## ADH5 (Alcohol dehydrogenase class-3) in Bos taurus

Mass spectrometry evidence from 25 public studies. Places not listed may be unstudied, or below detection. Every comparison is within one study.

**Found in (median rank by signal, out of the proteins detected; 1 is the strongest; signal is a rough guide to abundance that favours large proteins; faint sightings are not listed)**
anterior pituitary | #130 of 3800 (1 study)
submandibular gland | #140 of 3100 (1 study)
testis | #200 of 4400 (1 study)
liver | #97 of 720 (1 study)
kidney | #280 of 5200 (1 study)
vitreous humor | #240 of 1200 (1 study)
myoblasts | #520 of 4800 (1 study)
rumen wall | #200 of 560 (1 study)
rumen epithelium | #470 of 3000 (1 study)
MDBK cells | #480 of 3100 (1 study)
MDBK cells (Bos taurus with Caprine alphaherpesvirus 1) | #490 of 3100 (1 study)
cerebral cortex | #310 of 1200 (1 study)
oocytes | #310 of 840 (1 study)
corpus luteum | #500 of 1700 (1 study)
blood serum | #250 of 400 (1 study)
skeletal muscle | #410 of 940 (1 study)
arcuate nucleus | #960 of 4300 (1 study)
cumulus cells | #730 of 2100 (1 study)
soft palate epithelial cells (Bos taurus with Foot-and-mouth disease virus) | #880 of 2400 (1 study)
endometrial epithelial cells | #770 of 1700 (1 study)
granulosa cells | #1700 of 4100 (1 study)

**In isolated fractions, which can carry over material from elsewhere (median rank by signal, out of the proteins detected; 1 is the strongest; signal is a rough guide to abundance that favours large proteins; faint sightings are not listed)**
lens cortex, soluble fraction | #78 of 710 (1 study)
lens cortex, insoluble fraction | #110 of 1200 (1 study)
rod outer segments, membranes | #440 of 2900 (1 study)
blood serum, filter-retained particles | #280 of 1100 (1 study)
vitreous humor, extracellular vesicles | #270 of 970 (1 study)
uterine fluid, extracellular vesicles | #620 of 2100 (1 study)

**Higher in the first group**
TNFα/IL-6/sIL-6R cytokines vs untreated, in culture medium of knee articular cartilage explants from 1-2-week-old calves: 3× (n=3)
injury plus cytokines vs untreated, in culture medium of knee articular cartilage explants from 1-2-week-old calves: 1.9× (n=3)
heat inactivation after EV depletion vs no heat inactivation, in small extracellular vesicles isolated by ultracentrifugation from foetal bovine serum: 1.7× (n=3)

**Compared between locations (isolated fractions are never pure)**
outer cortex region 1 vs outer cortex region 2, in insoluble fraction of lens cortex fiber cells from bovine lenses: 1.9× lower (n=4)
outer cortex region 1 vs outer cortex region 2, in soluble fraction of lens cortex fiber cells from bovine lenses: 1.6× lower (n=4)
outer cortex region 2 vs inner cortex, in insoluble fraction of lens cortex fiber cells from bovine lenses: 1.7× lower (n=4)